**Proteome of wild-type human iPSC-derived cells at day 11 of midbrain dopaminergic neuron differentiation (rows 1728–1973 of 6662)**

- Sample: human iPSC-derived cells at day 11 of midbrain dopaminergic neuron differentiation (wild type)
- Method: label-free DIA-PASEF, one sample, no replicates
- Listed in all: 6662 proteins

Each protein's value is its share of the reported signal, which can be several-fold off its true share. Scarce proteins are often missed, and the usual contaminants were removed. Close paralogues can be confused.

1728. Serine/threonine-protein phosphatase 4 catalytic subunit (PPP4C); 100 ppm
1729. Anoctamin-10 (ANO10); 100 ppm
1730. Growth factor receptor-bound protein 2 (GRB2); 100 ppm
1731. DNA-directed RNA polymerases I, II, and III subunit RPABC3 (POLR2H); 100 ppm
1732. E3 ubiquitin-protein ligase UBR3 (UBR3); 100 ppm
1733. Serine/arginine repetitive matrix protein 2 (SRRM2); 100 ppm
1734. Golgi SNAP receptor complex member 2 (GOSR2); 100 ppm
1735. Endonuclease domain-containing 1 protein (ENDOD1); 100 ppm
1736. Protein CMSS1 (CMSS1); 100 ppm
1737. Branched-chain alpha-ketoacid dehydrogenase kinase (BCKDK); 100 ppm
1738. Junction plakoglobin (JUP); 100 ppm
1739. Follistatin-related protein 1 (FSTL1); 100 ppm
1740. Mediator of DNA damage checkpoint protein 1 (MDC1); 100 ppm
1741. Elongator complex protein 1 (ELP1); 100 ppm
1742. AP-1 complex subunit mu-1 (AP1M1); 100 ppm
1743. Dynactin subunit 1 (DCTN1); 100 ppm
1744. Protein transport protein Sec23B (SEC23B); 100 ppm
1745. tRNA N6-adenosine threonylcarbamoyltransferase (OSGEP); 100 ppm
1746. Isobutyryl-CoA dehydrogenase, mitochondrial (ACAD8); 100 ppm
1747. ATP-dependent (S)-NAD(P)H-hydrate dehydratase (NAXD); 100 ppm
1748. Probable rRNA-processing protein EBP2 (EBNA1BP2); 100 ppm
1749. Serine/threonine-protein phosphatase PGAM5, mitochondrial (PGAM5); 100 ppm
1750. Dual specificity mitogen-activated protein kinase kinase 1 (MAP2K1); 100 ppm
1751. Microsomal glutathione S-transferase 1 (MGST1); 100 ppm
1752. Nicastrin (NCSTN); 100 ppm
1753. Programmed cell death protein 6 (PDCD6); 100 ppm
1754. AT-rich interactive domain-containing protein 3B (ARID3B); 100 ppm
1755. Protein AAR2 homolog (AAR2); 100 ppm
1756. Anaphase-promoting complex subunit 2 (ANAPC2); 100 ppm
1757. Integrator complex subunit 12 (INTS12); 100 ppm
1758. Tensin-3 (TNS3); 100 ppm
1759. DAZ-associated protein 1 (DAZAP1); 100 ppm
1760. Sorting nexin-4 (SNX4); 100 ppm
1761. HBS1-like protein (HBS1L); 100 ppm
1762. Exosome complex component RRP45 (EXOSC9); 100 ppm
1763. Nucleolar transcription factor 1 (UBTF); 100 ppm
1764. Deoxyribose-phosphate aldolase (DERA); 100 ppm
1765. Diphosphoinositol polyphosphate phosphohydrolase 1 (NUDT3); 100 ppm
1766. Dr1-associated corepressor (DRAP1); 100 ppm
1767. Pre-mRNA-splicing regulator WTAP (WTAP); 100 ppm
1768. Unconventional myosin-VI (MYO6); 100 ppm
1769. Vacuolar protein sorting-associated protein 26A (VPS26A); 100 ppm
1770. Metaxin-2 (MTX2); 100 ppm
1771. Nuclear pore complex protein Nup50 (NUP50); 100 ppm
1772. Tyrosine-protein kinase CSK (CSK); 100 ppm
1773. Fibroblast growth factor 8 (FGF8); 100 ppm
1774. Succinate dehydrogenase [ubiquinone] iron-sulfur subunit, mitochondrial (SDHB); 100 ppm
1775. RNA transcription, translation and transport factor protein (RTRAF); 100 ppm
1776. Apoptosis-inducing factor 1, mitochondrial (AIFM1); 100 ppm
1777. ADP-ribose glycohydrolase OARD1 (OARD1); 100 ppm
1778. Neurofascin (NFASC); 100 ppm
1779. Peroxidasin homolog (PXDN); 100 ppm
1780. Protein PAT1 homolog 1 (PATL1); 100 ppm
1781. dCTP pyrophosphatase 1 (DCTPP1); 100 ppm
1782. Ribosomal protein eL22-like (RPL22L1); 100 ppm
1783. TBC1 domain family member 13 (TBC1D13); 100 ppm
1784. Cytosolic Fe-S cluster assembly factor NUBP1 (NUBP1); 100 ppm
1785. Gem-associated protein 5 (GEMIN5); 100 ppm
1786. Armadillo repeat-containing protein 1 (ARMC1); 99 ppm
1787. Acetyl-CoA carboxylase 1 (ACACA); 99 ppm
1788. Putative divalent cation/proton antiporter TMEM165 (TMEM165); 99 ppm
1789. Methionine aminopeptidase 1 (METAP1); 99 ppm
1790. NADH dehydrogenase [ubiquinone] flavoprotein 2, mitochondrial (NDUFV2); 99 ppm
1791. BolA-like protein 2 (BOLA2); 99 ppm
1792. Nucleoplasmin-3 (NPM3); 99 ppm
1793. E3 ubiquitin-protein ligase UBR5 (UBR5); 99 ppm
1794. DNA repair protein XRCC1 (XRCC1); 99 ppm
1795. Ataxin-2-like protein (ATXN2L); 99 ppm
1796. Interferon-inducible double-stranded RNA-dependent protein kinase activator A (PRKRA); 99 ppm
1797. Charged multivesicular body protein 3 (CHMP3); 99 ppm
1798. Ras-related protein R-Ras2 (RRAS2); 99 ppm
1799. WD40 repeat-containing protein SMU1 (SMU1); 99 ppm
1800. Glycine dehydrogenase (decarboxylating), mitochondrial (GLDC); 99 ppm
1801. Signal peptidase complex subunit 3 (SPCS3); 99 ppm
1802. 5'-AMP-activated protein kinase subunit gamma-1 (PRKAG1); 99 ppm
1803. Intraflagellar transport protein 56 (IFT56); 98 ppm
1804. Alpha-soluble NSF attachment protein (NAPA); 98 ppm
1805. Putative phospholipase B-like 2 (PLBD2); 98 ppm
1806. Diphosphoinositol polyphosphate phosphohydrolase 3-beta (NUDT11); 98 ppm
1807. Protein mago nashi homolog (MAGOH); 98 ppm
1808. A-kinase anchor protein 12 (AKAP12); 98 ppm
1809. Pachytene checkpoint protein 2 homolog (TRIP13); 98 ppm
1810. Protein phosphatase 1 regulatory subunit 14B (PPP1R14B); 98 ppm
1811. IST1 homolog (IST1); 98 ppm
1812. Queuine tRNA-ribosyltransferase catalytic subunit 1 (QTRT1); 98 ppm
1813. 1-phosphatidylinositol 4,5-bisphosphate phosphodiesterase gamma-1 (PLCG1); 98 ppm
1814. Eukaryotic peptide chain release factor GTP-binding subunit ERF3B (GSPT2); 98 ppm
1815. Pre-mRNA 3'-end-processing factor FIP1 (FIP1L1); 97 ppm
1816. Deoxycytidine kinase (DCK); 97 ppm
1817. Pericentriolar material 1 protein (PCM1); 97 ppm
1818. AP-1 complex subunit beta-1 (AP1B1); 97 ppm
1819. Plakophilin-2 (PKP2); 97 ppm
1820. Craniofacial development protein 1 (CFDP1); 97 ppm
1821. Lon protease homolog, mitochondrial (LONP1); 97 ppm
1822. Pyridoxal kinase (PDXK); 97 ppm
1823. Sorting nexin-1 (SNX1); 97 ppm
1824. Alkaline phosphatase, tissue-nonspecific isozyme (ALPL); 97 ppm
1825. Dedicator of cytokinesis protein 7 (DOCK7); 97 ppm
1826. SWI/SNF-related matrix-associated actin-dependent regulator of chromatin subfamily D member 1 (SMARCD1); 97 ppm
1827. Acylglycerol kinase, mitochondrial (AGK); 97 ppm
1828. V-type proton ATPase subunit C 1 (ATP6V1C1); 97 ppm
1829. DNA topoisomerase 2-alpha (TOP2A); 97 ppm
1830. H/ACA ribonucleoprotein complex subunit 2 (NHP2); 97 ppm
1831. Ubiquitin thioesterase otulin (OTULIN); 97 ppm
1832. Enhancer of filamentation 1 (NEDD9); 97 ppm
1833. Oxaloacetate tautomerase FAHD2A, mitochondrial (FAHD2A); 97 ppm
1834. Quinone oxidoreductase PIG3 (TP53I3); 97 ppm
1835. Single-stranded DNA-binding protein 3 (SSBP3); 97 ppm
1836. Phospholipase A-2-activating protein (PLAA); 96 ppm
1837. Zinc finger CCCH domain-containing protein 15 (ZC3H15); 96 ppm
1838. SEC23-interacting protein (SEC23IP); 96 ppm
1839. 3-hydroxyisobutyrate dehydrogenase, mitochondrial (HIBADH); 96 ppm
1840. Probable ATP-dependent RNA helicase DHX37 (DHX37); 96 ppm
1841. Aldehyde dehydrogenase X, mitochondrial (ALDH1B1); 96 ppm
1842. DNA ligase 3 (LIG3); 96 ppm
1843. Serine/threonine-protein kinase 26 (STK26); 96 ppm
1844. Caspase-6 (CASP6); 96 ppm
1845. Eukaryotic translation initiation factor 5B (EIF5B); 96 ppm
1846. Tumor susceptibility gene 101 protein (TSG101); 96 ppm
1847. COMM domain-containing protein 10 (COMMD10); 96 ppm
1848. Stalled ribosome sensor GCN1 (GCN1); 96 ppm
1849. Anamorsin (CIAPIN1); 96 ppm
1850. Serine/threonine-protein kinase N2 (PKN2); 96 ppm
1851. Arginine/serine-rich coiled-coil protein 2 (RSRC2); 95 ppm
1852. Myb-binding protein 1A (MYBBP1A); 95 ppm
1853. DnaJ homolog subfamily C member 3 (DNAJC3); 95 ppm
1854. Vacuolar protein sorting-associated protein 4B (VPS4B); 95 ppm
1855. Deaminated glutathione amidase (NIT1); 95 ppm
1856. Leucine carboxyl methyltransferase 1 (LCMT1); 95 ppm
1857. DNA mismatch repair protein Mlh1 (MLH1); 95 ppm
1858. C-terminal-binding protein 2 (CTBP2); 95 ppm
1859. Kinesin-like protein KIF2A (KIF2A); 95 ppm
1860. Procollagen-lysine,2-oxoglutarate 5-dioxygenase 1 (PLOD1); 95 ppm
1861. SUN domain-containing protein 2 (SUN2); 95 ppm
1862. RNA polymerase II-associated protein 3 (RPAP3); 95 ppm
1863. Pre-mRNA-processing factor 6 (PRPF6); 95 ppm
1864. Dystonin (DST); 95 ppm
1865. Mth938 domain-containing protein (AAMDC); 95 ppm
1866. Sal-like protein 4 (SALL4); 94 ppm
1867. Serine/arginine-rich splicing factor 11 (SRSF11); 94 ppm
1868. rRNA methyltransferase 3, mitochondrial (MRM3); 94 ppm
1869. Vesicle-associated membrane protein 2 (VAMP2); 94 ppm
1870. Golgi to ER traffic protein 4 homolog (GET4); 94 ppm
1871. MKI67 FHA domain-interacting nucleolar phosphoprotein (NIFK); 94 ppm
1872. GTP-binding protein 4 (GTPBP4); 94 ppm
1873. Dynactin subunit 4 (DCTN4); 94 ppm
1874. Intraflagellar transport protein 27 homolog (IFT27); 94 ppm
1875. E3 UFM1-protein ligase 1 (UFL1); 94 ppm
1876. Tubulin--tyrosine ligase-like protein 12 (TTLL12); 94 ppm
1877. 40S small subunit processome assembly factor 1 (FSAF1); 94 ppm
1878. Creatine kinase U-type, mitochondrial (CKMT1A); 94 ppm
1879. DnaJ homolog subfamily C member 9 (DNAJC9); 94 ppm
1880. mRNA export factor RAE1 (RAE1); 94 ppm
1881. Serine/threonine-protein kinase 4 (STK4); 94 ppm
1882. DNA-3-methyladenine glycosylase (MPG); 94 ppm
1883. Protein phosphatase inhibitor 2 (PPP1R2); 94 ppm
1884. MTOR-associated protein MEAK7 (MEAK7); 94 ppm
1885. Spermine synthase (SMS); 94 ppm
1886. Ataxin-2 (ATXN2); 94 ppm
1887. PHD finger protein 6 (PHF6); 93 ppm
1888. Transmembrane emp24 domain-containing protein 4 (TMED4); 93 ppm
1889. Beta-1-syntrophin (SNTB1); 93 ppm
1890. Signal recognition particle subunit SRP54 (SRP54); 93 ppm
1891. Thrombospondin type-1 domain-containing protein 4 (THSD4); 93 ppm
1892. N-alpha-acetyltransferase 30 (NAA30); 93 ppm
1893. GSK3B-interacting protein (GSKIP); 93 ppm
1894. Disks large homolog 1 (DLG1); 93 ppm
1895. Signal recognition particle 19 kDa protein (SRP19); 93 ppm
1896. Rho GTPase-activating protein 1 (ARHGAP1); 93 ppm
1897. Alpha-globin transcription factor CP2 (TFCP2); 93 ppm
1898. Ran-binding protein 3 (RANBP3); 93 ppm
1899. Dynamin-2 (DNM2); 93 ppm
1900. Mitochondrial adenyl nucleotide antiporter SLC25A24 (SLC25A24); 92 ppm
1901. WD repeat and HMG-box DNA-binding protein 1 (WDHD1); 92 ppm
1902. Ribosomal protein uL30-like (RPL7L1); 92 ppm
1903. MYG1 exonuclease (MYG1); 92 ppm
1904. Cytoplasmic dynein 1 light intermediate chain 1 (DYNC1LI1); 92 ppm
1905. Heme-binding protein 2 (HEBP2); 92 ppm
1906. Transmembrane 9 superfamily member 4 (TM9SF4); 92 ppm
1907. General transcription factor 3C polypeptide 5 (GTF3C5); 92 ppm
1908. POU domain, class 2, transcription factor 2 (POU2F2); 92 ppm
1909. Biogenesis of lysosome-related organelles complex 1 subunit 2 (BLOC1S2); 92 ppm
1910. Thioredoxin domain-containing protein 9 (TXNDC9); 92 ppm
1911. Peptidyl-prolyl cis-trans isomerase NIMA-interacting 1 (PIN1); 92 ppm
1912. Choline/ethanolaminephosphotransferase 1 (CEPT1); 92 ppm
1913. Dachshund homolog 1 (DACH1); 92 ppm
1914. Nonsense-mediated mRNA decay factor SMG8 (SMG8); 92 ppm
1915. Receptor expression-enhancing protein 5 (REEP5); 92 ppm
1916. Chromatin remodeling regulator CECR2 (CECR2); 92 ppm
1917. H/ACA ribonucleoprotein complex subunit 3 (NOP10); 92 ppm
1918. N-alpha-acetyltransferase 50 (NAA50); 91 ppm
1919. Polymerase delta-interacting protein 3 (POLDIP3); 91 ppm
1920. Translation initiation factor eIF2B subunit beta (EIF2B2); 91 ppm
1921. U2 snRNP-associated SURP motif-containing protein (U2SURP); 91 ppm
1922. GDP-fucose protein O-fucosyltransferase 1 (POFUT1); 91 ppm
1923. Mitochondrial-processing peptidase subunit beta (PMPCB); 91 ppm
1924. Trifunctional enzyme subunit beta, mitochondrial (HADHB); 91 ppm
1925. Methylmalonyl-CoA mutase, mitochondrial (MMUT); 91 ppm
1926. Cell division cycle protein 16 homolog (CDC16); 91 ppm
1927. Coiled-coil domain-containing protein 91 (CCDC91); 91 ppm
1928. Deoxycytidylate deaminase (DCTD); 91 ppm
1929. Nuclear pore glycoprotein p62 (NUP62); 91 ppm
1930. Histone PARylation factor 1 (HPF1); 91 ppm
1931. Zyxin (ZYX); 91 ppm
1932. Protein FAM136A (FAM136A); 91 ppm
1933. Nucleoporin Nup37 (NUP37); 91 ppm
1934. Exportin-5 (XPO5); 91 ppm
1935. Serine dehydratase-like (SDSL); 90 ppm
1936. UMP-CMP kinase (CMPK1); 90 ppm
1937. Alpha-aminoadipic semialdehyde synthase, mitochondrial (AASS); 90 ppm
1938. DNA mismatch repair protein Msh3 (MSH3); 90 ppm
1939. Translation initiation factor eIF2B subunit epsilon (EIF2B5); 90 ppm
1940. Succinate--CoA ligase [ADP-forming] subunit beta, mitochondrial (SUCLA2); 90 ppm
1941. DnaJ homolog subfamily B member 6 (DNAJB6); 90 ppm
1942. Outer dense fiber protein 2 (ODF2); 90 ppm
1943. DNA-directed RNA polymerase II subunit GRINL1A (POLR2M); 90 ppm
1944. Alkyldihydroxyacetonephosphate synthase, peroxisomal (AGPS); 90 ppm
1945. Phosphoinositide 3-kinase regulatory subunit 4 (PIK3R4); 90 ppm
1946. Importin subunit alpha-8 (KPNA7); 90 ppm
1947. OCIA domain-containing protein 1 (OCIAD1); 90 ppm
1948. Grancalcin (GCA); 90 ppm
1949. LRP chaperone MESD (MESD); 90 ppm
1950. ELMO domain-containing protein 2 (ELMOD2); 90 ppm
1951. Spliceosome associated factor 3, U4/U6 recycling protein (SART3); 90 ppm
1952. Serine hydroxymethyltransferase, cytosolic (SHMT1); 90 ppm
1953. Retinol dehydrogenase 11 (RDH11); 90 ppm
1954. Transducin beta-like protein 3 (TBL3); 89 ppm
1955. 3-beta-hydroxysteroid-Delta(8),Delta(7)-isomerase (EBP); 89 ppm
1956. Treacle protein (TCOF1); 89 ppm
1957. Casein kinase I isoform gamma-3 (CSNK1G3); 89 ppm
1958. Metastasis-associated protein MTA2 (MTA2); 89 ppm
1959. S-methyl-5'-thioadenosine phosphorylase (MTAP); 89 ppm
1960. Trafficking protein particle complex subunit 3 (TRAPPC3); 89 ppm
1961. mRNA decay activator protein ZFP36L1 (ZFP36L1); 89 ppm
1962. Signal peptide peptidase (HM13); 89 ppm
1963. Transcription and mRNA export factor ENY2 (ENY2); 89 ppm
1964. Ubiquitin-associated protein 2-like (UBAP2L); 89 ppm
1965. 5-hydroxymethyl-dUMP N-hydrolase (DNPH1); 89 ppm
1966. Polyglutamine-binding protein 1 (PQBP1); 89 ppm
1967. Proline-, glutamic acid- and leucine-rich protein 1 (PELP1); 89 ppm
1968. AP-3 complex subunit mu-1 (AP3M1); 89 ppm
1969. Tetratricopeptide repeat protein 1 (TTC1); 89 ppm
1970. Ribosomal biogenesis protein LAS1L (LAS1L); 89 ppm
1971. COP9 signalosome complex subunit 7b (COPS7B); 89 ppm
1972. Rho GTPase-activating protein 5 (ARHGAP5); 89 ppm
1973. Glutamine amidotransferase-like class 1 domain-containing protein 3, mitochondrial (GATD3); 88 ppm